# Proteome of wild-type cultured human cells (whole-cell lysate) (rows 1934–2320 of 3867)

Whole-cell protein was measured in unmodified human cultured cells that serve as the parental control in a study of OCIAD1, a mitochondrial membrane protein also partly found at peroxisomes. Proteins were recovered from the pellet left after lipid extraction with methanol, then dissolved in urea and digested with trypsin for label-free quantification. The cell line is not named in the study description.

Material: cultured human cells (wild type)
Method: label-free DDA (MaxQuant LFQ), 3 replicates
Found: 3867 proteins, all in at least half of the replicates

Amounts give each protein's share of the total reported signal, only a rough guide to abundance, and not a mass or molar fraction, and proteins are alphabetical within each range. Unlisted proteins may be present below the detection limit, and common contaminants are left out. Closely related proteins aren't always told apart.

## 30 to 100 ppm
ABT1
ACBD3
ACBD5
ACSF2
ACSL1
ADAM10
ADRM1
AKAP12
AKAP17A
ALDOC
AP2A2
AP3D1
AP3M1
APP
ARCN1
ARG2
ARL1
ARPC1B
ARPC5L
ASPH
ATP11C
ATP6V0A2
ATP6V1C1
ATP6V1H
ATPAF2
ATXN10
AURKAIP1
AURKB
BACC1
BAG6
BCL2L13
BLVRA
BTN2A1
BZW1
C5orf24
CALD1
CASK
CD99
CDC40
CERS6
CFL2
CHAMP1
CHLSN
CHORDC1
CHP1
CIAO2B
CIAPIN1
CLCC1
CLINT1
CNBP
COPE
COPS3
COPS6
COPS8
COQ9
CORO1B
COX15
COX20
CPSF3
CPSF6
CPSF7
CRK
CRTAP
CSDE1
CSNK2A2
CSTF1
CSTF3
CTBP1
CTBP2
CTNNBL1
CTR9
CTTN
CUL3
CYRIB
DCAKD
DCTPP1
DDAH2
DDX20
DDX46
DGUOK
DHRS4
DIAPH1
DNAJC9
DNASE2
DNM1L
DNPH1
DPP3
ECHDC1
EDC4
EDIL3
EIF2AK2
EIF4E
EIF4G2
EIF5
ELP1
EMC4
ENPP1
ENPP4
ENSA
EPB41
ERLEC1
ERMP1
ESYT2
EXD2
EXOSC1
EXOSC7
EXOSC8
EXOSC9
F11R
FAM120A
FAM50A
FAR1
FARS2
FMR1
FN1
FUNDC2
FXR1
GBF1
GCAT
GDPD1
GLOD4
GOLGB1
GOLIM4
GOLPH3
GPAA1
GPC4
GPS1
GPT2
GRN
GTPBP6
GUF1
GYS1
H6PD
HDGF
HECTD1
HERC2
HGS
HMGCL
HMGN4
HNRNPLL
HS2ST1
HSPBP1
IDE
IK
IRGQ
ISOC1
ISY1
ITGA2
ITGA5
ITGA6
ITGAV
ITPA
IWS1
JPT1
KAT7
KDM1A
KIFBP
KPNA1
KRI1
KYAT3
L2HGDH
LAMC1
LAMTOR4
LARP1
LASP1
LIN28B
LRRC1
LSM12
LSM4
LSM6
LUC7L
LYPLAL1
MAGED2
MAIP1
MALSU1
MARCHF5
MAVS
MBLAC2
MEAK7
MFN2
MICU1
MICU2
MIEF1
MIPEP
MOV10
MPI
MRI1
MRPL34
MRPS21
MRPS24
MTFR1L
MTIF2
MYG1
NAA15
NAA50
NAPG
NCAPD2
NCOA5
NDRG3
NDUFAF1
NDUFB2
NDUFV3
NKRF
NLN
NME3
NOL9
NOP53
NPLOC4
NRP1
NT5C3A
NUBP1
NUBPL
NUCB1
NUP188
NUP54
NUP85
NXF1
OGT
OS9
OSBP
OXA1L
PAF1
PAK2
PARN
PCCA
PCNP
PDF
PDK1
PDPR
PEX11B
PGM1
PHF14
PI4K2A
PIGK
PKN2
PKP2
PLEC
PLGRKT
PLK1
PLOD2
PML
PNO1
POGLUT3
POGZ
POLR1C
POLR1D
POLR2G
POLR2J/POLR2J3/POLR2J2
PPIL3
PPP1R12A
PPP4C
PRCP
PREP
PRKAA1
PRKACA
PRKRA
PRPF3
PRPSAP2
PRRC2A
PRXL2A
PSMD12
PSMD8
PSMG1
PSPH
PTBP3
PTGFRN
PUM1
PXMP2
PYM1
QTRT2
RAB22A
RABL3
RACGAP1
RAP2C
RBM10
RBM15
RBM22
RBX1
REXO4
RFC2
RFC3
RFC5
RHOB
RPF1
RRM1
RRP7A
RTN4IP1
SARS1
SBDS
SBF1
SCD
SCML2
SCPEP1
SCRN1
SDHAF3
SEC23IP
SEC24C
SENP3
SF3B4
SFT2D3
SFXN4
SGTA
SH3GLB1
SHPK
SIGMAR1
SLC25A12
SLC25A17
SLC29A1
SLC30A9
SLC38A2
SLC39A14
SLIT2
SMARCA4
SMC2
SMIM20
SMNDC1
SMS
SNAP29
SNX3
SNX9
SPEN
SPNS1
SPR
SPRYD4
SRRM1
STAT1
STEAP3
STRN
STXBP2
SUGT1
SUN1
SYNE1
TBCD
TBCE
TCEA1
TDRKH
TERF2IP
THOP1
TIAL1
TIMM21
TIMM29
TMEM106B
TMEM126A
TMEM165
TMEM209
TNPO3
TOM1
TOM1L2
TOMM5
TOR1A
TP53BP1
TPP1
TRIM25
TRIP13
TRMU
TSPAN6
TSPYL1
TTF2
TXNDC17
TYK2
UBA3
UBAP2L
UBE2K
UBXN1
UFC1
UFD1
UMPS
UTP11
UTP3
VAMP7
VARS2
VMA22
VPS29
VPS4A
VPS4B
WARS2
WDR74
WDR77
WFS1
WTAP
XAB2
XPO5
YTHDC1
YTHDF2
ZC3H15
ZC3HAV1
ZNF207